**Small molecules in roots versus leaves of holm oak (Quercus ilex) seedlings**

Roots and leaves were taken from four-month-old holm oak seedlings grown from acorns of a single tree under controlled chamber conditions. Both organs were freeze-dried, extracted with methanol, chloroform and water, and analysed by GC-MS.

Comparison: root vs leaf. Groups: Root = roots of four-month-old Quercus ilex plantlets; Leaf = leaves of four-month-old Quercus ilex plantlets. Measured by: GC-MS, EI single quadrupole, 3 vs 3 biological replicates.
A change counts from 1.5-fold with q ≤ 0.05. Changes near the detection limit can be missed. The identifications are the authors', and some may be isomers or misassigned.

Of 59 compounds tested, 19 were higher and 22 lower in “Root” than in “Leaf”.

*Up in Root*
* Valine — 11x, 3/3 agree
* Lactic acid — 7.8x, 3/3 agree
* Isoleucine — 5.5x, 3/3 agree
* Galactose — 5.2x, 3/3 agree
* Sucrose — 5x, 3/3 agree
* GABA — 4.3x, 3/3 agree
* Threonine — 3.7x, 3/3 agree
* Glycolic acid — 3.5x, 3/3 agree
* Asparagine — 2.8x, 3/3 agree
* Mannitol — 2.7x, 3/3 agree
* Sorbitol — 2.3x, 3/3 agree
* Alanine — 2x, 3/3 agree
* Proline — 1.8x, 3/3 agree
* Stearic acid — 1.8x, 3/3 agree
* Glycerol — 1.7x, 3/3 agree
* Palmitic acid — 1.5x, 3/3 agree

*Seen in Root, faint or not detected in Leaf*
* Pyroglutamic acid — 3/3 replicates
* Fructose — 3/3 replicates
* Salicylic acid — 3/3 replicates

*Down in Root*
* Rhamnose — 8.7x, 3/3 agree
* Melibiose — 7.9x, 3/3 agree
* Glyceric acid — 7.4x, 3/3 agree
* Citric acid — 6.5x, 3/3 agree
* Galactaric acid — 5.1x, 3/3 agree
* Gallic acid — 4.9x, 3/3 agree
* Epigallocatechin — 4.9x, 3/3 agree
* Viburnitol — 4x, 3/3 agree
* Oxalic acid — 3.7x, 3/3 agree
* Quinic acid — 3.3x, 3/3 agree
* Glucose 6-phosphate — 3x, 3/3 agree
* Linoleic acid — 2.3x, 3/3 agree
* Maltotriose — 2.2x, 3/3 agree
* Erythrose — 2.1x, 3/3 agree
* Ribonic acid — 1.9x, 3/3 agree
* cis-Aconitic acid — 1.7x, 3/3 agree
* myo-Inositol — 1.5x, 3/3 agree

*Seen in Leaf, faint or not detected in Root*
* Ascorbic acid — 3/3 replicates
* Cellobiose — 3/3 replicates
* Galactonic acid — 3/3 replicates
* Gluconic acid — 3/3 replicates
* Leucine — 3/3 replicates

Roots are higher in the amino acids valine, isoleucine and threonine, and in lactic acid, sucrose and GABA. Leaves are richer in organic acids such as citric and quinic acid and in phenolics such as gallic acid and epigallocatechin, and ascorbic acid was not detected in roots.